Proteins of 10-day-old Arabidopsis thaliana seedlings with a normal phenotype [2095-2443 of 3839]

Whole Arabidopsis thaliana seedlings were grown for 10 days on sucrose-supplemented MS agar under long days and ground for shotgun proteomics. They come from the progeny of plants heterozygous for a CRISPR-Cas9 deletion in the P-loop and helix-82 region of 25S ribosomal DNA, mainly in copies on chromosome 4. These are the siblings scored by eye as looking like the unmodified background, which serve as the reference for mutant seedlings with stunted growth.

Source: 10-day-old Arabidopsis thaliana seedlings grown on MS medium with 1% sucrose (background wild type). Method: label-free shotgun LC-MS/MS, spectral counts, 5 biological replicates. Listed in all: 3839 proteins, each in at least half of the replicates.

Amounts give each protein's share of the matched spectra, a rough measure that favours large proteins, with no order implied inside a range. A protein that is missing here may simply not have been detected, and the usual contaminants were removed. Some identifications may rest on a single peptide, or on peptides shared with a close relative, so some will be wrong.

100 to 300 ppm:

| Symbol | Protein name |
| --- | --- |
| AHB2 | Anaerobic nitrite reductase AHB2 |
| AKR4C9 | NADPH-dependent aldo-keto reductase, chloroplastic |
| ALY4 | THO complex subunit 4D |
| AP4M | AP-4 complex subunit mu |
| ARP2 | Large ribosomal subunit protein uL3y |
| ASPG1 | Protein ASPARTIC PROTEASE IN GUARD CELL 1 |
| At1g04040 | HAD superfamily, subfamily IIIB acid phosphatase |
| At1g04850 | ubiquitin-associated (UBA)/TS-N domain-containing protein |
| At1g18270 | ketose-bisphosphate aldolase class-II family protein |
| At1g21680 | DPP6 N-terminal domain-like protein |
| At1g29700 | Metallo-hydrolase/oxidoreductase superfamily protein |
| At1g42960 | expressed protein localized to the inner membrane of the chloroplast. |
| AT2G04039.2 | unknown protein |
| At2g05830 | Methylthioribose-1-phosphate isomerase |
| AT2G23670.1 | homolog of Synechocystis YCF37 |
| AT3G22950.1 | ADP-ribosylation factor C1 |
| At3g58180 | Deoxyhypusine hydroxylase |
| At4g09670 | Uncharacterized oxidoreductase At4g09670 |
| At4g21580 | oxidoreductase, zinc-binding dehydrogenase family protein |
| At4g24090 | unknown protein |
| At4g26390 | Probable pyruvate kinase, cytosolic isozyme |
| At4g28440 | Uncharacterized protein At4g28440 |
| At4g28940 | Phosphorylase superfamily protein |
| At4g29120 | Probable 3-hydroxyisobutyrate dehydrogenase-like 1, mitochondrial |
| At4g39150 | DNAJ heat shock N-terminal domain-containing protein |
| At5g01010 | EXPRESSED IN: 23 plant structures |
| At5g03900 | Uncharacterized protein At5g03900, chloroplastic |
| At5g18420 | unknown protein |
| At5g52970 | Thylakoid lumenal 15.0 kDa protein 2, chloroplastic |
| At5g57460 | unknown protein |
| At5g62140 | unknown protein |
| ATR1 | NADPH--cytochrome P450 reductase 1 |
| BCA5 | Beta carbonic anhydrase 5, chloroplastic |
| BGLU24 | Beta-glucosidase 24 |
| CB5-A | Cytochrome b5 isoform A |
| CHY1 | 3-hydroxyisobutyryl-CoA hydrolase 1 |
| CPN10-2 | 10 kDa chaperonin 2, chloroplastic |
| CSP2 | Cold shock protein 2 |
| CUL1 | Cullin-1 |
| CYP79F1 | Dihomomethionine N-hydroxylase |
| DOX1 | Alpha-dioxygenase 1 |
| DRT112 | Plastocyanin major isoform, chloroplastic |
| DSK2B | Ubiquitin domain-containing protein DSK2b |
| EGY1 | Probable zinc metalloprotease EGY1, chloroplastic |
| EIF6-2 | Eukaryotic translation initiation factor 6-2 |
| EMB1796 | Pentatricopeptide repeat-containing protein At3g49240, mitochondrial |
| EXO70A1 | Exocyst complex component EXO70A1 |
| FAP3 | Fatty-acid-binding protein 3, chloroplastic |
| GLUTRBP | Glutamyl-tRNA reductase-binding protein, chloroplastic |
| GRXC1 | Glutaredoxin-C1 |
| GSTT1 | Glutathione S-transferase T1 |
| GSTU17 | Glutathione S-transferase U17 |
| GYRBM | DNA gyrase subunit B, mitochondrial |
| LACS8 | Long chain acyl-CoA synthetase 8 |
| LHCA5 | Photosystem I chlorophyll a/b-binding protein 5, chloroplastic |
| LRX5 | Leucine-rich repeat extensin-like protein 5 |
| MAP1B | Methionine aminopeptidase 1B, chloroplastic |
| MBD10 | Methyl-CpG-binding domain-containing protein 10 |
| MDAR4 | Monodehydroascorbate reductase 4, peroxisomal |
| MOCS3 | Adenylyltransferase and sulfurtransferase MOCS3 |
| MOS4 | Pre-mRNA-splicing factor SPF27 homolog |
| MSRB1 | Peptide methionine sulfoxide reductase B1, chloroplastic |
| MTERF8 | Transcription termination factor MTERF8, chloroplastic |
| NDB2 | External alternative NAD(P)H-ubiquinone oxidoreductase B2, mitochondrial |
| NOA1 | NO-associated protein 1, chloroplastic/mitochondrial |
| PBB1 | Proteasome subunit beta type-7-A |
| PER69 | Peroxidase 69 |
| PGDH2 | D-3-phosphoglycerate dehydrogenase 2, chloroplastic |
| PRS5 | Ribose-phosphate pyrophosphokinase 5, chloroplastic |
| psbE | Cytochrome b559 subunit alpha |
| PSY1 | Phytoene synthase 1, chloroplastic |
| PTC52 | Protochlorophyllide-dependent translocon component 52, chloroplastic |
| RANBP1A | Ran-binding protein 1 homolog a |
| RH7 | DEAD-box ATP-dependent RNA helicase 7 |
| RPN10 | 26S proteasome non-ATPase regulatory subunit 4 homolog |
| RPN2B | 26S proteasome non-ATPase regulatory subunit 1 homolog B |
| RPS15AD | Small ribosomal subunit protein uS8x |
| RZ1C | Glycine-rich RNA-binding protein RZ1C |
| SDRA | Short-chain dehydrogenase/reductase SDRA |
| SEC8 | Exocyst complex component SEC8 |
| SFGH | S-formylglutathione hydrolase |
| SKIP | SNW/SKI-interacting protein |
| SKP1B | SKP1-like protein 1B |
| SNX2A | Sorting nexin 2A |
| SOT12 | Cytosolic sulfotransferase 12 |
| SS2 | Starch synthase 2, chloroplastic/amyloplastic |
| SUS1 | Sucrose synthase 1 |
| TMN7 | Transmembrane 9 superfamily member 7 |
| TOL1 | TOM1-like protein 1 |
| VDAC4 | Mitochondrial outer membrane protein porin 4 |
| VIP1 | Inositol hexakisphosphate and diphosphoinositol-pentakisphosphate kinase VIP1 |
| VTC4 | Inositol-phosphate phosphatase |

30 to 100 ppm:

| Gene | Protein name |
| --- | --- |
| AATP1 | ADP,ATP carrier protein 1, chloroplastic |
| ABC1 | Protein ABC transporter 1, mitochondrial |
| ABCC1 | ABC transporter C family member 1 |
| ABCI8 | Iron-sulfur cluster assembly SufBD family protein ABCI8, chloroplastic |
| ACA4 | Calcium-transporting ATPase 4, plasma membrane-type |
| ACP4 | Acyl carrier protein 4, chloroplastic |
| ADT1 | Arogenate dehydratase/prephenate dehydratase 1, chloroplastic |
| ADT3 | Arogenate dehydratase 3, chloroplastic |
| AED3 | Aspartyl protease AED3 |
| AGAL3 | Alpha-galactosidase 3 |
| AGD2 | Probable aldo-keto reductase 2 |
| AGO1 | Protein argonaute 1 |
| AIR3 | Subtilisin-like protease SBT5.3 |
| ALDH3F1 | Aldehyde dehydrogenase family 3 member F1 |
| ALY2 | THO complex subunit 4B |
| AOC4 | Allene oxide cyclase 4, chloroplastic |
| AP1M2 | AP-1 complex subunit mu-2 |
| APL2 | Glucose-1-phosphate adenylyltransferase large subunit 2, chloroplastic |
| ASA1 | Anthranilate synthase alpha subunit 1, chloroplastic |
| ASN3 | Asparagine synthetase [glutamine-hydrolyzing] 3 |
| At1g06650 | 1-aminocyclopropane-1-carboxylate oxidase homolog 3 |
| At1g08110 | Lactoylglutathione lyase |
| At1g09870 | histidine acid phosphatase family protein |
| At1g15470 | Transducin/WD40 repeat-like superfamily protein |
| At1g18440 | Peptidyl-tRNA hydrolase, chloroplastic |
| At1g26460 | Pentatricopeptide repeat-containing protein At1g26460, mitochondrial |
| At1g27020 | unknown protein |
| At1g30470 | SIT4 phosphatase-associated family protein |
| At1g33600 | Leucine-rich repeat (LRR) family protein |
| At1g33680 | KH domain-containing protein |
| At1g35420 | alpha/beta-Hydrolases superfamily protein |
| At1g43690 | ubiquitin interaction motif-containing protein |
| AT1G49670.1 | ARP protein (REF) |
| At1g52740 | Probable histone H2A variant 3 |
| At1g54500 | Rubredoxin-like superfamily protein |
| At1g62850 | Class I peptide chain release factor |
| At1g64710 | Alcohol dehydrogenase-like 4 |
| At1g68590 | Small ribosomal subunit protein cS23z |
| At1g69250 | Nuclear transport factor 2 (NTF2) family protein with RNA binding (RRM-RBD-RNP motifs) domain |
| AT1G71920.3 | HISTIDINE BIOSYNTHESIS 6B |
| At1g73650 | Protein of unknown function (DUF1295) |
| At2g01190 | Octicosapeptide/Phox/Bem1p family protein |
| At2g13440 | glucose-inhibited division family A protein |
| At2g19870 | tRNA/rRNA methyltransferase (SpoU) family protein |
| At2g21270 | ubiquitin fusion degradation 1 |
| At2g29290 | Tropinone reductase homolog At2g29290 |
| At2g33840 | Tyrosine--tRNA ligase 1, cytoplasmic |
| At2g41040 | Uncharacterized methyltransferase At2g41040, chloroplastic |
| At2g41600 | Mitochondrial glycoprotein family protein |
| At2g43630 | FUNCTIONS IN: molecular_function unknown |
| At2g45060 | Alanine-tRNA ligase |
| At2g45990 | unknown protein |
| At3g01060 | unknown protein |
| At3g02420 | unknown protein |
| At3g03270 | Adenine nucleotide alpha hydrolases-like superfamily protein |
| At3g03920 | Putative H/ACA ribonucleoprotein complex subunit 1-like protein 1 |
| At3g04830 | Protein prenylyltransferase superfamily protein |
| At3g07660 | Kinase-related protein of unknown function (DUF1296) |
| At3g09580 | FAD/NAD(P)-binding oxidoreductase family protein |
| At3g12345 | unknown protein |
| At3g14220 | GDSL esterase/lipase At3g14220 |
| At3g15180 | ARM repeat superfamily protein |
| At3g17020 | Adenine nucleotide alpha hydrolases-like superfamily protein |
| At3g19950 | E3 ubiquitin-protein ligase RING1-like |
| At3g21140 | Pyridoxamine 5'-phosphate oxidase family protein |
| At3g46100 | Histidine--tRNA ligase, chloroplastic/mitochondrial |
| At3g51730 | saposin B domain-containing protein |
| AT3G52230.1 | unknown protein |
| AT3G52500.1 | Eukaryotic aspartyl protease family protein |
| At3g55430 | O-Glycosyl hydrolases family 17 protein |
| At3g58470 | nucleic acid binding |
| At4g05400 | copper ion binding |
| At4g09620 | Mitochondrial transcription termination factor family protein |
| At4g12130 | Putative transferase At4g12130, mitochondrial |
| At4g13180 | NAD(P)-binding Rossmann-fold superfamily protein |
| AT4G14420.1 | HR-like lesion-inducing protein-related |
| At4g14600 | Bet1-like protein At4g14600 |
| At4g14930 | Survival protein SurE-like phosphatase/nucleotidase |
| AT4G17720.1 | RNA-binding (RRM/RBD/RNP motifs) family protein |
| At4g20830 | Berberine bridge enzyme-like 19 |
| At4g22690 | cytochrome P450, family 706, subfamily A, polypeptide 1 |
| AT4G22720.1 | Actin-like ATPase superfamily protein |
| At4g24920 | secE/sec61-gamma protein transport protein |
| At4g26910 | Dihydrolipoyllysine-residue succinyltransferase component of 2-oxoglutarate dehydrogenase complex 2, mitochondrial |
| At4g27270 | Probable NAD(P)H dehydrogenase (quinone) FQR1-like 1 |
| AT4G29260.1 | HAD superfamily, subfamily IIIB acid phosphatase |
| At4g29690 | Alkaline-phosphatase-like family protein |
| At4g30140 | GDSL esterase/lipase At4g30140 |
| At4g33540 | metallo-beta-lactamase family protein |
| At4g36530 | alpha/beta-Hydrolases superfamily protein |
| At4g37210 | Tetratricopeptide repeat (TPR)-like superfamily protein |
| At4g38370 | Phosphoglycerate mutase family protein |
| At4g39860 | unknown protein |
| At5g01650 | Tautomerase/MIF superfamily protein |
| At5g06060 | Tropinone reductase homolog At5g06060 |
| At5g11770 | NADH dehydrogenase [ubiquinone] iron-sulfur protein 7, mitochondrial |
| AT5G14030.1 | translocon-associated protein beta (TRAPB) family protein |
| At5g15610 | Proteasome component (PCI) domain protein |
| At5g16400 | Thioredoxin F2, chloroplastic |
| AT5G16660.2 | unknown protein |
| At5g18200 | ADP-glucose phosphorylase |
| At5g20600 | FUNCTIONS IN: molecular_function unknown |
| At5g27410 | Branched-chain-amino-acid aminotransferase-like protein 2 |
| AT5G42150.1 | Glutathione S-transferase family protein |
| At5g44600 | S-adenosyl-L-methionine-dependent methyltransferases superfamily protein |
| At5g49945 | Uncharacterized protein At5g49945 |
| At5g61970 | signal recognition particle-related / SRP-related |
| At5g64130 | cAMP-regulated phosphoprotein 19-related protein |
| At5g67630 | P-loop containing nucleoside triphosphate hydrolases superfamily protein |
| BGLU19 | Beta-glucosidase 19 |
| BSK3 | Serine/threonine-protein kinase BSK3 |
| CAND1 | Cullin-associated NEDD8-dissociated protein 1 |
| CATHB3 | Cathepsin B-like protease 3 |
| CHI-B | Basic endochitinase B |
| CIP1 | COP1-interactive protein 1 |
| CJD1 | Protein CHLOROPLAST J-LIKE DOMAIN 1, chloroplastic |
| CKA1 | Casein kinase II subunit alpha-1 |
| CLMP1 | Protein CLMP1 |
| COG5 | Conserved oligomeric Golgi complex subunit 5 |
| CPA | N-carbamoylputrescine amidase |
| CPK21 | Calcium-dependent protein kinase 21 |
| CPP1 | Protein CHAPERONE-LIKE PROTEIN OF POR1, chloroplastic |
| CRR42 | Protein CHLORORESPIRATORY REDUCTION 42, chloroplastic |
| CSD3 | Superoxide dismutase [Cu-Zn] 3 |
| CTPA1 | Carboxyl-terminal-processing peptidase 1, chloroplastic |
| CYP98A3 | Cytochrome P450 98A3 |
| CYS4 | Cysteine proteinase inhibitor 4 |
| CYS6 | Cysteine proteinase inhibitor 6 |
| DHDPS2 | 4-hydroxy-tetrahydrodipicolinate synthase 2, chloroplastic |
| DIT1 | Dicarboxylate transporter 1, chloroplastic |
| DLD | D-lactate dehydrogenase [cytochrome], mitochondrial |
| DPMS1 | Dolichol-phosphate mannosyltransferase subunit 1 |
| DRT102 | DNA damage-repair/toleration protein DRT102 |
| ECA4 | Calcium-transporting ATPase 4, endoplasmic reticulum-type |
| ECHIA | Probable enoyl-CoA hydratase 1, peroxisomal |
| EMB2750 | Pentatricopeptide repeat-containing protein At3g06430, chloroplastic |
| EPSIN1 | Clathrin interactor EPSIN 1 |
| FHY1 | Flavin mononucleotide hydrolase 1, chloroplatic |
| FIP1 | GEM-like protein 1 |
| FLA9 | Fasciclin-like arabinogalactan protein 9 |
| FLK | Flowering locus K homology domain |
| FLN2 | Fructokinase-like 2, chloroplastic |
| FSD3 | Superoxide dismutase [Fe] 3, chloroplastic |
| FYPP1 | Phytochrome-associated serine/threonine-protein phosphatase 1 |
| GAUT8 | Galacturonosyltransferase 8 |
| GEM | GLABRA2 expression modulator |
| GET3A | ATPase GET3A |
| GGCT2;3 | Gamma-glutamylcyclotransferase 2-3 |
| GGPPS1 | Heterodimeric geranylgeranyl pyrophosphate synthase large subunit 1, chloroplastic |
| GLN1-5 | Glutamine synthetase cytosolic isozyme 1-5 |
| GLPK | Glycerol kinase |
| GNAT7 | GCN5-related N-acetyltransferase 7, chloroplastic |
| GRXC5 | Glutaredoxin-C5, chloroplastic |
| GSTU1 | Glutathione S-transferase U1 |
| GSTU5 | Glutathione S-transferase U5 |
| GSTU8 | Glutathione S-transferase U8 |
| HP30-2 | Chloroplastic import inner membrane translocase subunit HP30-2 |
| HPAT1 | Hydroxyproline O-arabinosyltransferase 1 |
| IF3-4 | Translation initiation factor IF3-4, chloroplastic |
| ILL4 | IAA-amino acid hydrolase ILR1-like 4 |
| ISPE | 4-diphosphocytidyl-2-C-methyl-D-erythritol kinase, chloroplastic |
| JAL4 | Jacalin-related lectin 4 |
| KOR | Endoglucanase 25 |
| LCY1 | Lycopene beta cyclase, chloroplastic |
| LKHA4 | Leucine aminopeptidase |
| LOG8 | Cytokinin riboside 5'-monophosphate phosphoribohydrolase LOG8 |
| MAP65-2 | 65-kDa microtubule-associated protein 2 |
| MOR1 | Protein MOR1 |
| MORF2 | Multiple organellar RNA editing factor 2, chloroplastic |
| MP3 | Probable steroid-binding protein 3 |
| NADP-ME4 | NADP-dependent malic enzyme 4, chloroplastic |
| NCA1 | Protein NCA1 |
| NCBP | Eukaryotic translation initiation factor NCBP |
| NDB1 | External alternative NAD(P)H-ubiquinone oxidoreductase B1, mitochondrial |
| ndhA | NAD(P)H-quinone oxidoreductase subunit 1, chloroplastic |
| NRP2 | NAP1-related protein 2 |
| NRPB2 | DNA-directed RNA polymerase II subunit 2 |
| NSP5 | Thiohydroximate-O-sulfate sulfur/sulfate-lyase (nitrile-forming) NSP5 |
| NUP1 | Nuclear pore complex protein NUP1 |
| NUP98A | Nuclear pore complex protein NUP98A |
| OEP37 | Outer envelope pore protein 37, chloroplastic |
| OTU2 | OVARIAN TUMOR DOMAIN-containing deubiquitinating enzyme 2 |
| PAL2 | Phenylalanine ammonia-lyase 2 |
| PDE338 | Protein PIGMENT DEFECTIVE 338, chloroplastic |
| PER42 | Peroxidase 42 |
| PFD6 | Prefoldin subunit 6 |
| PFK1 | ATP-dependent 6-phosphofructokinase 1 |
| PNM1 | Small ribosomal subunit protein mL104 (rPPR9) |
| PNSB5 | Photosynthetic NDH subunit of subcomplex B 5, chloroplastic |
| PPA1 | Soluble inorganic pyrophosphatase 1 |
| PRP8A | Pre-mRNA-processing-splicing factor 8A |
| PRS1 | Ribose-phosphate pyrophosphokinase 1, chloroplastic |
| PRS2 | Ribose-phosphate pyrophosphokinase 2, chloroplastic |
| PTAC12 | Protein PLASTID TRANSCRIPTIONALLY ACTIVE 12, chloroplastic |
| PU1 | Pullulanase 1, chloroplastic |
| PUMPKIN | Uridylate kinase PUMPKIN, chloroplastic |
| PXM16 | Insulin-degrading enzyme-like 1, peroxisomal |
| QCR9 | Cytochrome b-c1 complex subunit 9, mitochondrial |
| RABA5C | Ras-related protein RABA5c |
| RE | Protein RETICULATA, chloroplastic |
| RFS5 | Probable galactinol--sucrose galactosyltransferase 5 |
| RH14 | DEAD-box ATP-dependent RNA helicase 14 |
| RH39 | DEAD-box ATP-dependent RNA helicase 39 |
| RH47 | DEAD-box ATP-dependent RNA helicase 47, mitochondrial |
| RH53 | DEAD-box ATP-dependent RNA helicase 53, mitochondrial |
| RIBA3 | Monofunctional riboflavin biosynthesis protein RIBA 3, chloroplastic |
| RPL17 | Large ribosomal subunit protein bL17c |
| RPL18 | Large ribosomal subunit protein uL18c |
| RPL19C | Large ribosomal subunit protein eL19y |
| RPL27AB | Large ribosomal subunit protein uL15y |
| RPL28 | Large ribosomal subunit protein bL28c |
| RPL35AD | Large ribosomal subunit protein eL33x |
| RPL36B | Large ribosomal subunit protein eL36y |
| rpoA | DNA-directed RNA polymerase subunit alpha |
| rpoC2 | DNA-directed RNA polymerase subunit beta'' |
| RPP2D | Large ribosomal subunit protein P2w |
| rps11 | Small ribosomal subunit protein uS11c |
| RPS17 | Small ribosomal subunit protein uS17c |
| RPS23B | Small ribosomal subunit protein uS12y |
| RPS25D | Small ribosomal subunit protein eS25x |
| SAD2 | Importin beta-like SAD2 |
| SCPL24 | Serine carboxypeptidase 24 |
| SCPL46 | Serine carboxypeptidase-like 46 |
| SCPL51 | Serine carboxypeptidase-like 51 |
| SDP6 | Glycerol-3-phosphate dehydrogenase SDP6, mitochondrial |
| SDR | Tropinone reductase homolog At2g29360 |
| SF1 | Splicing factor-like protein 1 |
| SGT1A | Protein SGT1 homolog A |
| SP1L2 | Protein SPIRAL1-like 2 |
| SRK2A | Serine/threonine-protein kinase SRK2A |
| SRP-54C | Signal recognition particle subunit SRP54 3 |
| SSU2 | 3-isopropylmalate dehydratase small subunit 2 |
| STR4A | Rhodanese-like domain-containing protein 4A, chloroplastic |
| SUMO1 | Small ubiquitin-related modifier 1 |
| SVR1 | Putative ribosomal large subunit pseudouridine synthase SVR1, chloroplastic |
| TATC | Sec-independent protein translocase protein TATC, chloroplastic |
| TIM23-2 | Mitochondrial import inner membrane translocase subunit TIM23-2 |
| TMN11 | Transmembrane 9 superfamily member 11 |
| TOM9-2 | Mitochondrial import receptor subunit TOM9-2 |
| TPK1 | Thiamine pyrophosphokinase 1 |
| TPLATE | Protein TPLATE |
| TRM112A | Multifunctional methyltransferase subunit TRM112 homolog A |
| U1A | U1 small nuclear ribonucleoprotein A |
| U2AF65A | Splicing factor U2af large subunit A |
| UBA2C | UBP1-associated protein 2C |
| UGT72B1 | UDP-glycosyltransferase 72B1 |
| UGT74F2 | UDP-glycosyltransferase 74F2 |
| UGT75B1 | UDP-glycosyltransferase 75B1 |
| UGT85A1 | UDP-glycosyltransferase 85A1 |
| UGT88A1 | UDP-glycosyltransferase 88A1 |
| UKL4 | Uridine kinase-like protein 4 |
| UREG | Urease accessory protein G |
| VPS26B | Vacuolar protein sorting-associated protein 26B |
| WHY2 | Single-stranded DNA-binding protein WHY2, mitochondrial |
| XTH32 | Probable xyloglucan endotransglucosylase/hydrolase protein 32 |
| ycf3 | Photosystem I assembly protein Ycf3 |
| YKT61 | VAMP-like protein YKT61 |